Title: MNX1 – Motor neuron and pancreas homeobox protein 1 in Homo sapiens [P50219]

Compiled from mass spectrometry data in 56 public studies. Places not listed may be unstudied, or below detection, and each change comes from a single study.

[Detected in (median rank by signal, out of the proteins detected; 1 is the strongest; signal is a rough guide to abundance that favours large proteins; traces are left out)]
  JJN-3 cells	#2000 of 8400 (1 study)
  MKL-1 cells (Homo sapiens with Merkel cell polyomavirus)	#2000 of 3900 (1 study)
  Flp-In 293 cells	#3300 of 7700 (1 study)
  PeTa cells	#2500 of 3700 (1 study)
  Caco-2 cells (Homo sapiens with Severe acute respiratory syndrome coronavirus 2)	#3000 of 4900 (1 study)
  MCF7 cells	#4600 of 8900 (1 study)
  LNCaP cells	#3900 of 6300 (1 study)
  HEK293T cells (Homo sapiens with Severe acute respiratory syndrome coronavirus 2)	#3600 of 5200 (1 study)
  RC-K8 cells	#4500 of 7800 (1 study)
  HEK293T cells	#4400 of 7300 (8 studies, middle half 3600 to 5200)
  SW1463 cells	#4800 of 8600 (1 study)
  HEK293 cells	#4400 of 7200 (6 studies, 3300 to 5900)
  peripheral blood mononuclear cells	#4000 of 5900 (1 study)
  MIA PaCa-2 cells	#4100 of 6100 (1 study)
  LP-1 cells	#4700 of 8100 (1 study)
  HEK293 Flp-In cells	#5200 of 8400 (1 study)
  Merkel cell carcinoma xenograft tumor (Homo sapiens with Mus musculus)	#5900 of 11000 (1 study)
  T-REx-293 cells	#4800 of 7100 (2 studies, 3600 to 6100)
  COR-L24 cells	#5300 of 8500 (1 study)
  K562 cells	#5200 of 7700 (1 study)
  NCI-H929 cells	#5600 of 8500 (1 study)
  SW480 cells	#5700 of 8500 (1 study)
  OPM-2 cells	#5700 of 8100 (1 study)
  prostate cancer cells	#6200 of 9600 (1 study)

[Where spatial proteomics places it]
  nucleoplasm	HEK293 cells

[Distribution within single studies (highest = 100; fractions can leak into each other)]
  large intestine cancer cell lines 100, endometrium cancer cell lines 91, soft tissue cancer cell lines 69, biliary tract cancer cell lines 57, down to pleura cancer cell lines 17
  MCF7 cells 100, SK-BR-3 cells 86, LCC2 cells 77, HCC1569 cells 48, down to HCC1187 cells 17
  HCC1143 cells 100, CAL-51 cells 78, MCF7 cells 74, MDA-MB-157 cells 61, down to HCC38 cells 24
  MDA-MB-453 cells 100, HCC1599 cells 81, SUM185PE cells 80, HCC2157 cells 54, down to BT-549 cells 34
  Jurkat cells 100, A3 cells 95, COG-LL-356h cells 82, CCRF-SB cells 66, down to 697 cells 4

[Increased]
  laser-microdissected cells from formalin-fixed prostate tissue of a patient with signet ring cell carcinoma | signet ring carcinoma cells vs non-cancerous epithelial cells | quantified only in signet ring cells (n=3)

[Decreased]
  differentiated epithelial cells of human colon organoids grown in vitro vs stem cells of human colon organoids grown in vitro | differentiated cells vs stem cells | 2.7x (n=3)
  human HEK293T cells | chronic heat stress 39 °C for 4 days vs 37 °C, wild type | 1.6x (n=3)
  human HEK293T cells | MG132 vs DMSO in complete medium | 2x (n=4)
  human HEK293T cells | MG132 vs DMSO in cysteine-free medium | 2.3x (n=4)
  human HT29 colorectal cancer cells | PHD2 and GSTP1 double knockout vs control | 1.5x (n=3)
  human K562 leukemia cells | CDS2 knockout vs control sgRNA | 1.6x (n=4)
  human LNCaP cells grown in charcoal-stripped serum medium | 10 nM R1881 vs ethanol vehicle | quantified only in vehicle (n=3)
  human MCF7 breast cancer cells | long-term estrogen-deprived (LTED) cells in their own estrogen-free medium vs parental cells in normal medium | 2x (n=3)
  human MCF7 breast cancer cells | long-term estrogen deprivation vs parental regular medium | 1.9x (n=3)
  human MM.1S multiple myeloma cells | palbociclib (24 h) vs DMSO | 1.4x (n=2)
  human NCI-H1944 lung adenocarcinoma cells | IFN-γ (48 h) vs no IFN-γ, both with negative control siRNA | 1.4x (n=3)
  human NCI-H1944 lung adenocarcinoma cells | IFN-γ (48 h) vs no IFN-γ, both with PTP4A1 siRNA | 1.4x (n=3)
  human SW1222 colorectal cancer cells | hypoxia vs normoxia, both at pH 6.4 | 2x (n=3)
  human SW1222 colorectal cancer cells | acidic pH 6.4 vs pH 7.4, both in hypoxia | 1.8x (n=3)
  human WaGa Merkel cell carcinoma cells | TA shRNA knockdown vs no knockdown, both with doxycycline for 9 days | 1.6x (n=3)

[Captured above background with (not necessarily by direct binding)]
  BioID streptavidin pull-downs of BirA*-ARGLU1 from human Flp-In T-REx 293 cells vs streptavidin pull-downs of BirA* control from human Flp-In T-REx 293 cells | BirA*-ARGLU1 pull-down vs BirA* alone, both vehicle-treated | quantified only in ARGLU1 vehicle (n=2)
  BioID streptavidin pull-downs of BirA*-GR from human Flp-In T-REx 293 cells vs streptavidin pull-downs of BirA* control from human Flp-In T-REx 293 cells | BirA*-GR pull-down vs BirA* alone, both with dexamethasone | quantified only in GR Dex (n=2)
  streptavidin pull-downs from human HEK293 cells | EHMT2-BirA*Flag pull-down vs BirA*Flag alone | quantified only in EHMT2 BioID (n=3)
  streptavidin pull-downs of biotinylated proteins from human HEK293T cells expressing BioID-Myc constructs | BioID-Myc-EYA4 pull-down vs BioID-Myc alone | 3.9x (n=4)
  streptavidin pull-downs of biotinylated proteins from human HEK293T cells expressing miniTurbo fusions | MAFG miniTurbo pull-down (DMSO) vs NLS-miniTurbo control | 15x (n=2)
  streptavidin pull-downs of biotinylated proteins from human HEK293T cells expressing miniTurbo fusions | ZNF746 miniTurbo pull-down (DMSO) vs NLS-miniTurbo control | quantified only in ZNF746 DMSO (n=3)

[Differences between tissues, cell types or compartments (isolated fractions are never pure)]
  Homo sapiens HEK293F cells | nuclear fraction vs cytoplasmic fraction | 5.2x higher (n=4)

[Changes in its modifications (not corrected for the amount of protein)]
  S77 phosphorylation (P50219): human RPE1 epithelial cells | DYRK1B-SFB overexpression (doxycycline, 36 h) vs DYRK1B control line | 1.6x higher (n=2)
  S77 and/or S79 phosphorylation (P50219): human A549-ACE2 cells | SARS-CoV-2 infection (24 h) vs mock | 1.8x lower (n=3)
  S79 phosphorylation (P50219): human NCI-H358 lung cancer cells | MRTX1257 (24 h) vs DMSO | 1.4x lower (n=4)
  S79 phosphorylation (P50219): human RPE1 epithelial cells | DYRK1B-SFB overexpression (doxycycline, 36 h) vs DYRK1B control line | 2.3x lower (n=2)
  S79 phosphorylation (P50219): human SW837 colorectal cancer cells | MRTX1257 (72 h) vs DMSO | 1.4x lower (n=4)